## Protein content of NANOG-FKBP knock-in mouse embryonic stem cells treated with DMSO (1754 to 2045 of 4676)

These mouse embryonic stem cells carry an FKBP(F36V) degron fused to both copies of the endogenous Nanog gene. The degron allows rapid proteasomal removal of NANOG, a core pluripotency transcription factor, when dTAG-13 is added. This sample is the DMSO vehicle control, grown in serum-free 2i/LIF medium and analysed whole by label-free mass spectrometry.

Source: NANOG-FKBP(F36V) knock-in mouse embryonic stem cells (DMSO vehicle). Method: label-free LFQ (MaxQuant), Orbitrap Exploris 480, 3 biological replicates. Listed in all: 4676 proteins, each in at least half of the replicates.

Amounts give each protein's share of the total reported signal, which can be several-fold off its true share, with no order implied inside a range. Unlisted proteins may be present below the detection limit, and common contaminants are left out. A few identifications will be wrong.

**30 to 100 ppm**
• Aatf – Protein AATF [Q9JKX4]
• Abi1 – Abl interactor 1 [Q8CBW3]
• Acad9 – Complex I assembly factor ACAD9, mitochondrial [Q8JZN5]
• Acat1 – Acetyl-CoA acetyltransferase, mitochondrial [Q8QZT1]
• Acsl3 – Fatty acid CoA ligase Acsl3 [Q9CZW4]
• Actr1a – Alpha-centractin [P61164]
• Afdn – Afadin [Q9QZQ1]
• Agk – Acylglycerol kinase, mitochondrial [Q9ESW4]
• Agps – Alkyldihydroxyacetonephosphate synthase, peroxisomal [Q8C0I1]
• Ahctf1 – Protein ELYS [Q8CJF7]
• Aldh6a1 – Methylmalonate-semialdehyde/malonate-semialdehyde dehydrogenase [acylating], mitochondrial [Q9EQ20]
• Ankrd17 – Ankyrin repeat domain-containing protein 17 [Q99NH0]
• Ap3b1 – AP-3 complex subunit beta-1 [Q9Z1T1]
• Arhgap5 – Rho GTPase-activating protein 5 [P97393]
• Arhgef18 – Rho guanine nucleotide exchange factor 18 [Q6P9R4]
• Arhgef2 – Rho guanine nucleotide exchange factor 2 [Q60875]
• Arid3a – AT-rich interactive domain-containing protein 3A [Q62431]
• Arih2 – E3 ubiquitin-protein ligase ARIH2 [Q9Z1K6]
• Armt1 – Damage-control phosphatase ARMT1 [A6H630]
• Asf1a – Histone chaperone ASF1A [Q9CQE6]
• Asl – Argininosuccinate lyase [Q91YI0]
• Bckdha – 2-oxoisovalerate dehydrogenase subunit alpha, mitochondrial [P50136]
• Btf3l4 – Transcription factor BTF3 homolog 4 [Q9CQH7]
• Ca2 – Carbonic anhydrase 2 [P00920]
• Capn1 – Calpain-1 catalytic subunit [O35350]
• Capns1 – Calpain small subunit 1 [O88456]
• Carnmt1 – Carnosine N-methyltransferase [Q80UY1]
• Cbfb – Core-binding factor subunit beta [Q08024]
• Cbr3 – Carbonyl reductase [NADPH] 3 [Q8K354]
• Ccdc12 – Coiled-coil domain-containing protein 12 [Q8R344]
• Cdk7 – Cyclin-dependent kinase 7 [Q03147]
• Cers2 – Ceramide synthase 2 [Q924Z4]
• Champ1 – Chromosome alignment-maintaining phosphoprotein 1 [Q8K327]
• Cip2a – Protein CIP2A [Q8BWY9]
• Ckap5 – Cytoskeleton-associated protein 5 [A2AGT5]
• Cks1b – Cyclin-dependent kinases regulatory subunit 1 [P61025]
• Cluh – Clustered mitochondria protein homolog [Q5SW19]
• Cops7b – COP9 signalosome complex subunit 7b [Q8BV13]
• Crabp1 – Cellular retinoic acid-binding protein 1 [P62965]
• Crip1 – Cysteine-rich protein 1 [P63254]
• Crlf3 – Cytokine receptor-like factor 3 [Q9Z2L7]
• Cryz – Quinone oxidoreductase [P47199]
• Cstf2 – Cleavage stimulation factor subunit 2 [Q8BIQ5]
• Cstf2t – Cleavage stimulation factor subunit 2 tau variant [Q8C7E9]
• Ctdp1 – RNA polymerase II subunit A C-terminal domain phosphatase [Q7TSG2]
• Ctr9 – RNA polymerase-associated protein CTR9 homolog [Q62018]
• Ctsd – Cathepsin D [P18242]
• Ctsl – Procathepsin L [P06797]
• Cul3 – Cullin-3 [Q9JLV5]
• Cul5 – Cullin-5 [Q9D5V5]
• Cwc22 – Pre-mRNA-splicing factor CWC22 homolog [Q8C5N3]
• Cyb5r1 – NADH-cytochrome b5 reductase 1 [Q9DB73]
• Czib – CXXC motif containing zinc binding protein [Q8BHG2]
• Dap3 – Small ribosomal subunit protein mS29 [Q9ER88]
• Dctn2 – Dynactin subunit 2 [Q99KJ8]
• Dctn6 – Dynactin subunit 6 [Q9WUB4]
• Ddx10 – Probable ATP-dependent RNA helicase DDX10 [Q80Y44]
• Dhps – Deoxyhypusine synthase [Q3TXU5]
• Dhtkd1 – 2-oxoadipate dehydrogenase complex component E1 [A2ATU0]
• Dhx29 – ATP-dependent RNA helicase DHX29 [Q6PGC1]
• Diablo – Diablo IAP-binding mitochondrial protein [Q9JIQ3]
• Dlgap5 – Disks large-associated protein 5 [Q8K4R9]
• Dmtn – Dematin [Q9WV69]
• Dnaja3 – DnaJ homolog subfamily A member 3, mitochondrial [Q99M87]
• Dnajb1 – DnaJ homolog subfamily B member 1 [Q9QYJ3]
• Dnajc10 – DnaJ homolog subfamily C member 10 [Q9DC23]
• Dnajc19 – Mitochondrial import inner membrane translocase subunit TIM14 [Q9CQV7]
• Dnajc5 – DnaJ homolog subfamily C member 5 [P60904]
• DSCC1 – Sister chromatid cohesion protein DCC1 [Q14AI0]
• Edc3 – Enhancer of mRNA-decapping protein 3 [Q8K2D3]
• Eef2k – Eukaryotic elongation factor 2 kinase [O08796]
• Eif2b4 – Translation initiation factor eIF2B subunit delta [Q61749]
• Eif2d – Eukaryotic translation initiation factor 2D [Q61211]
• Eif2s3y – Eukaryotic translation initiation factor 2 subunit 3, Y-linked [Q9Z0N2]
• Eif3m – Eukaryotic translation initiation factor 3 subunit M [Q99JX4]
• Eif4e2 – Eukaryotic translation initiation factor 4E type 2 [Q8BMB3]
• Eif4ebp1 – Eukaryotic translation initiation factor 4E-binding protein 1 [Q60876]
• Elavl2/Elavl4 – ELAV-like protein 2 [Q60899]
• Elp4 – Elongator complex protein 4 [Q9ER73]
• Eny2 – Transcription and mRNA export factor ENY2 [Q9JIX0]
• Epb41l1 – Band 4.1-like protein 1 [Q9Z2H5]
• Epha2 – Ephrin type-A receptor 2 [Q03145]
• Eps15l1 – Epidermal growth factor receptor substrate 15-like 1 [Q60902]
• Exosc6 – Exosome complex component MTR3 [Q8BTW3]
• Exosc7 – Exosome complex exonuclease RRP42 [Q9D0M0]
• Exosc9 – Exosome complex component RRP45 [Q9JHI7]
• Faf1 – FAS-associated factor 1 [P54731]
• Fblim1 – Filamin-binding LIM protein 1 [Q71FD7]
• Fcf1 – rRNA-processing protein FCF1 homolog [Q9CTH6]
• Fip1l1 – Pre-mRNA 3'-end-processing factor FIP1 [Q9D824]
• Fkbp9 – Peptidyl-prolyl cis-trans isomerase FKBP9 [Q9Z247]
• Gabpa – GA-binding protein alpha chain [Q00422]
• Gatad2b – Transcriptional repressor p66-beta [Q8VHR5]
• Gatd3 – Glutamine amidotransferase-like class 1 domain-containing protein 3, mitochondrial [Q9D172]
• Gdi1 – Rab GDP dissociation inhibitor alpha [P50396]
• Gemin5 – Gem-associated protein 5 [Q8BX17]
• Gfer – FAD-linked sulfhydryl oxidase ALR [P56213]
• Gfus – GDP-L-fucose synthase [P23591]
• Gnl2 – Nucleolar GTP-binding protein 2 [Q99LH1]
• Gpt2 – Alanine aminotransferase 2 [Q8BGT5]
• Gtf2b – Transcription initiation factor IIB [P62915]
• Gtf2e1 – General transcription factor IIE subunit 1 [Q9D0D5]
• Gtf2e2 – General transcription factor IIE subunit 2 [Q9D902]
• Gtse1 – G2 and S phase-expressed protein 1 [Q8R080]
• Guk1 – Guanylate kinase [Q64520]
• Heatr3 – HEAT repeat-containing protein 3 [Q8BQM4]
• Helb – DNA helicase B [Q6NVF4]
• Herc2 – E3 ubiquitin-protein ligase HERC2 [Q4U2R1]
• Herc4 – Probable E3 ubiquitin-protein ligase HERC4 [Q6PAV2]
• Hs1bp3 – HCLS1-binding protein 3 [Q3TC93]
• Iars2 – Isoleucine--tRNA ligase, mitochondrial [Q8BIJ6]
• Ifitm2 – Interferon-induced transmembrane protein 2 [Q99J93]
• Ints3 – Integrator complex subunit 3 [Q7TPD0]
• Itpk1 – Inositol-tetrakisphosphate 1-kinase [Q8BYN3]
• Jade1 – Protein Jade-1 [Q6ZPI0]
• Jam2 – Junctional adhesion molecule B [Q9JI59]
• Kansl1 – KAT8 regulatory NSL complex subunit 1 [Q80TG1]
• Kdm3b – Lysine-specific demethylase 3B [Q6ZPY7]
• Kif11 – Kinesin-like protein KIF11 [Q6P9P6]
• Kif15 – Kinesin-like protein KIF15 [Q6P9L6]
• Kif4 – Chromosome-associated kinesin KIF4 [P33174]
• Krr1 – KRR1 small subunit processome component homolog [Q8BGA5]
• Lhpp – Phospholysine phosphohistidine inorganic pyrophosphate phosphatase [Q9D7I5]
• Llgl2 – LLGL scribble cell polarity complex component 2 [Q3TJ91]
• Lmna – Prelamin-A/C [P48678]
• Lsm7 – U6 snRNA-associated Sm-like protein LSm7 [Q9CQQ8]
• Luc7l2 – Putative RNA-binding protein Luc7-like 2 [Q7TNC4]
• Lypla2 – Acyl-protein thioesterase 2 [Q9WTL7]
• Map2k2 – Dual specificity mitogen-activated protein kinase kinase 2 [Q63932]
• Mapk3 – Mitogen-activated protein kinase 3 [Q63844]
• Mdc1 – Mediator of DNA damage checkpoint protein 1 [Q5PSV9]
• Me1 – NADP-dependent malic enzyme [P06801]
• Mlf2 – Myeloid leukemia factor 2 [Q99KX1]
• Mme – Neprilysin [Q61391]
• Morc3 – MORC family CW-type zinc finger protein 3 [F7BJB9]
• Mphosph10 – U3 small nucleolar ribonucleoprotein protein MPP10 [Q810V0]
• Mrpl15 – Large ribosomal subunit protein uL15m [Q9CPR5]
• Mrps18b – Small ribosomal subunit protein mS40 [Q99N84]
• Mrps26 – Small ribosomal subunit protein mS26 [Q80ZS3]
• Mrps31 – Small ribosomal subunit protein mS31 [Q61733]
• Mrps34 – Small ribosomal subunit protein mS34 [Q9JIK9]
• Mrps35 – Small ribosomal subunit protein mS35 [Q8BJZ4]
• Msi1 – RNA-binding protein Musashi homolog 1 [Q61474]
• Mtdh – Protein LYRIC [Q80WJ7]
• Myadm – Myeloid-associated differentiation marker [O35682]
• Naa35 – N-alpha-acetyltransferase 35, NatC auxiliary subunit [Q6PHQ8]
• Ncbp2 – Nuclear cap-binding protein subunit 2 [Q9CQ49]
• Ncln – BOS complex subunit NCLN [Q8VCM8]
• Ndufa5 – NADH dehydrogenase [ubiquinone] 1 alpha subcomplex subunit 5 [Q9CPP6]
• Ndufa6 – NADH dehydrogenase [ubiquinone] 1 alpha subcomplex subunit 6 [Q9CQZ5]
• Ndufa7 – NADH dehydrogenase [ubiquinone] 1 alpha subcomplex subunit 7 [Q9Z1P6]
• Ndufab1 – Acyl carrier protein, mitochondrial [Q9CR21]
• Nisch – Nischarin [Q80TM9]
• Nit2 – Omega-amidase NIT2 [Q9JHW2]
• Noc3l – Nucleolar complex protein 3 homolog [Q8VI84]
• Nol10 – Nucleolar protein 10 [Q5RJG1]
• Nol11 – Nucleolar protein 11 [Q8BJW5]
• Nol6 – Nucleolar protein 6 [Q8R5K4]
• Nop53 – Ribosome biogenesis protein NOP53 [Q8BK35]
• Nosip – Nitric oxide synthase-interacting protein [Q9D6T0]
• Nploc4 – Nuclear protein localization protein 4 homolog [P60670]
• Nr0b1 – Nuclear receptor subfamily 0 group B member 1 [Q61066]
• Nrdc – Nardilysin [Q8BHG1]
• Nt5c3b – 7-methylguanosine phosphate-specific 5'-nucleotidase [Q3UFY7]
• Nudcd1 – NudC domain-containing protein 1 [Q6PIP5]
• Nudcd3 – NudC domain-containing protein 3 [Q8R1N4]
• Nudt2 – Bis(5'-nucleosyl)-tetraphosphatase [asymmetrical] [P56380]
• Nudt4 – Diphosphoinositol polyphosphate phosphohydrolase 2 [Q8R2U6]
• Nudt5 – ADP-sugar pyrophosphatase [Q9JKX6]
• Nup214 – Nuclear pore complex protein Nup214 [Q80U93]
• Nup88 – Nuclear pore complex protein Nup88 [Q8CEC0]
• Nvl – Nuclear valosin-containing protein-like [Q9DBY8]
• Oga – Protein O-GlcNAcase [Q9EQQ9]
• Osgep – tRNA N6-adenosine threonylcarbamoyltransferase [Q8BWU5]
• Otud4 – OTU domain-containing protein 4 [B2RRE7]
• Paip1 – Polyadenylate-binding protein-interacting protein 1 [Q8VE62]
• Pak4 – Serine/threonine-protein kinase PAK 4 [Q8BTW9]
• Pawr – PRKC apoptosis WT1 regulator protein [Q925B0]
• Pcyox1 – Prenylcysteine oxidase 1 [Q9CQF9]
• Pdia5 – Protein disulfide-isomerase A5 [Q921X9]
• Pds5b – Sister chromatid cohesion protein PDS5 homolog B [Q4VA53]
• Pex14 – Peroxisomal membrane protein PEX14 [Q9R0A0]
• Pfdn5 – Prefoldin subunit 5 [Q9WU28]
• Pfdn6 – Prefoldin subunit 6 [Q03958]
• Pgp – Glycerol-3-phosphate phosphatase [Q8CHP8]
• Plcb3 – 1-phosphatidylinositol 4,5-bisphosphate phosphodiesterase beta-3 [P51432]
• Plod2 – Procollagen-lysine,2-oxoglutarate 5-dioxygenase 2 [Q9R0B9]
• Pmvk – Phosphomevalonate kinase [Q9D1G2]
• Poglut1 – Protein O-glucosyltransferase 1 [Q8BYB9]
• Polr1a – DNA-directed RNA polymerase I subunit RPA1 [O35134]
• Pop4 – Ribonuclease P protein subunit p29 [Q9CR08]
• Pop7 – Ribonuclease P protein subunit p20 [Q9DCH2]
• Ppig – Peptidyl-prolyl cis-trans isomerase G [A2AR02]
• Ppm1a – Protein phosphatase 1A [P49443]
• Ppp1r10 – Serine/threonine-protein phosphatase 1 regulatory subunit 10 [Q80W00]
• Ppp1r14b – Protein phosphatase 1 regulatory subunit 14B [Q62084]
• Ppp1r18 – Phostensin [Q8BQ30]
• Ppp2r1b – Serine/threonine-protein phosphatase 2A 65 kDa regulatory subunit A beta isoform [Q7TNP2]
• Ppp3ca – Protein phosphatase 3 catalytic subunit alpha [P63328]
• Ppp6r3 – Serine/threonine-protein phosphatase 6 regulatory subunit 3 [Q922D4]
• Pqbp1 – Polyglutamine-binding protein 1 [Q91VJ5]
• Prim2 – DNA primase large subunit [P33610]
• Prkaca – cAMP-dependent protein kinase catalytic subunit alpha [P05132]
• Prkar1a – cAMP-dependent protein kinase type I-alpha regulatory subunit [Q9DBC7]
• Prkar2a – cAMP-dependent protein kinase type II-alpha regulatory subunit [P12367]
• Prp4k – Serine/threonine-protein kinase PRP4 homolog [Q61136]
• Prpf38a – Pre-mRNA-splicing factor 38A [Q4FK66]
• Prrc2a – Protein PRRC2A [Q7TSC1]
• Ptgfrn – Prostaglandin F2 receptor negative regulator [Q9WV91]
• Ptgr1 – Prostaglandin reductase 1 [Q91YR9]
• Ptpn23 – Tyrosine-protein phosphatase non-receptor type 23 [Q6PB44]
• Pus7 – Pseudouridylate synthase 7 homolog [Q91VU7]
• Qrich1 – Transcriptional regulator QRICH1 [Q3UA37]
• Rab9a – Ras-related protein Rab-9A [Q9R0M6]
• Rabggta – Geranylgeranyl transferase type-2 subunit alpha [Q9JHK4]
• Rala – Ras-related protein Ral-A [P63321]
• Rbm22 – Pre-mRNA-splicing factor RBM22 [Q8BHS3]
• Rbm27 – RNA-binding protein 27 [Q5SFM8]
• Rbm28 – RNA-binding protein 28 [Q8CGC6]
• Rcor2 – REST corepressor 2 [Q8C796]
• Reps1 – RalBP1-associated Eps domain-containing protein 1 [O54916]
• Rer1 – Protein RER1 [Q9CQU3]
• Rnaseh2a – Ribonuclease H2 subunit A [Q9CWY8]
• Rnaseh2c – Ribonuclease H2 subunit C [Q9CQ18]
• Rnf114 – E3 ubiquitin-protein ligase RNF114 [Q9ET26]
• Rnf213 – E3 ubiquitin-protein ligase RNF213 [E9Q555]
• Rnf40 – E3 ubiquitin-protein ligase BRE1B [Q3U319]
• Rpp40 – Ribonuclease P protein subunit p40 [Q8R1F9]
• Rptor – Regulatory-associated protein of mTOR [Q8K4Q0]
• Rras2 – Ras-related protein R-Ras2 [P62071]
• Rrm2 – Ribonucleoside-diphosphate reductase subunit M2 [P11157]
• Rsl24d1 – Probable ribosome biogenesis protein RLP24 [Q99L28]
• Rsu1 – Ras suppressor protein 1 [Q01730]
• Rybp – RING1 and YY1-binding protein [Q8CCI5]
• Sap130 – Histone deacetylase complex subunit SAP130 [Q8BIH0]
• Scaf8 – SR-related and CTD-associated factor 8 [Q6DID3]
• Sdf2 – Stromal cell-derived factor 2 [Q9DCT5]
• Sdhd – Succinate dehydrogenase [ubiquinone] cytochrome b small subunit, mitochondrial [Q9CXV1]
• Sec23b – Protein transport protein Sec23B [Q9D662]
• Sec23ip – SEC23-interacting protein [Q6NZC7]
• Shroom3 – Protein Shroom3 [Q9QXN0]
• Slc7a1 – High affinity cationic amino acid transporter 1 [Q09143]
• Smarcad1 – SWI/SNF-related matrix-associated actin-dependent regulator of chromatin subfamily A containing DEAD/H box 1 [Q04692]
• Smc6 – Structural maintenance of chromosomes protein 6 [Q924W5]
• Smpd4 – Sphingomyelin phosphodiesterase 4 [Q6ZPR5]
• Snf8 – Vacuolar-sorting protein SNF8 [Q9CZ28]
• Sp1 – Transcription factor Sp1 [O89090]
• Spag7 – Sperm-associated antigen 7 [Q7TNE3]
• Sra1 – Steroid receptor RNA activator 1 [Q80VJ2]
• Srp54 – Signal recognition particle subunit SRP54 [P14576]
• Srsf9 – Serine/arginine-rich splicing factor 9 [Q9D0B0]
• Ssu72 – RNA polymerase II subunit A C-terminal domain phosphatase SSU72 [Q9CY97]
• Stag1 – Cohesin subunit SA-1 [Q9D3E6]
• Stk38 – Serine/threonine-protein kinase 38 [Q91VJ4]
• Stub1 – E3 ubiquitin-protein ligase CHIP [Q9WUD1]
• Suclg2 – Succinate--CoA ligase [GDP-forming] subunit beta, mitochondrial [Q9Z2I8]
• Sumo3 – Small ubiquitin-related modifier 3 [Q9Z172]
• Sun1 – SUN domain-containing protein 1 [Q9D666]
• Supt6h – Transcription elongation factor SPT6 [Q62383]
• Swap70 – Switch-associated protein 70 [Q6A028]
• Taf7 – Transcription initiation factor TFIID subunit 7 [Q9R1C0]
• Tfcp2l1 – Transcription factor CP2-like protein 1 [Q3UNW5]
• Thumpd3 – tRNA (guanine(6)-N(2))-methyltransferase THUMP3 [P97770]
• Timm8b – Mitochondrial import inner membrane translocase subunit Tim8 B [P62077]
• Tmem165 – Putative divalent cation/proton antiporter TMEM165 [P52875]
• Tmx2 – Thioredoxin-related transmembrane protein 2 [Q9D710]
• Tns3 – Tensin-3 [Q5SSZ5]
• Tomm22 – Mitochondrial import receptor subunit TOM22 homolog [Q9CPQ3]
• Tomm6 – Mitochondrial import receptor subunit TOM6 homolog [Q9CQN3]
• Tpmt – Thiopurine S-methyltransferase [O55060]
• Triobp – TRIO and F-actin-binding protein [Q99KW3]
• Trip10 – Cdc42-interacting protein 4 [Q8CJ53]
• Trmt1 – tRNA (guanine(26)-N(2))-dimethyltransferase [Q3TX08]
• Tubb6 – Tubulin beta-6 chain [Q922F4]
• Tut4 – Terminal uridylyltransferase 4 [B2RX14]
• Txlna – Alpha-taxilin [Q6PAM1]
• Txnl4a – Thioredoxin-like protein 4A [P83877]
• Uaca – Uveal autoantigen with coiled-coil domains and ankyrin repeats [Q8CGB3]
• Ube3a – Ubiquitin-protein ligase E3A [O08759]
• Ubr7 – Putative E3 ubiquitin-protein ligase UBR7 [Q8BU04]
• Usp39 – Ubiquitin carboxyl-terminal hydrolase 39 [Q3TIX9]
• Utp6 – U3 small nucleolar RNA-associated protein 6 homolog [Q8VCY6]
• Wdr26 – WD repeat-containing protein 26 [Q8C6G8]
• Wdr33 – pre-mRNA 3' end processing protein WDR33 [Q8K4P0]
• Wdr46 – WD repeat-containing protein 46 [Q9Z0H1]
• Wdtc1 – WD and tetratricopeptide repeats protein 1 [Q80ZK9]
• Xab2 – Pre-mRNA-splicing factor SYF1 [Q9DCD2]
• Xpo4 – Exportin-4 [Q9ESJ0]
• Yap1 – Transcriptional coactivator YAP1 [P46938]
• Ythdf1 – YTH domain-containing family protein 1 [P59326]
• Zc3h14 – Zinc finger CCCH domain-containing protein 14 [Q8BJ05]
• Zcchc8 – Zinc finger CCHC domain-containing protein 8 [Q9CYA6]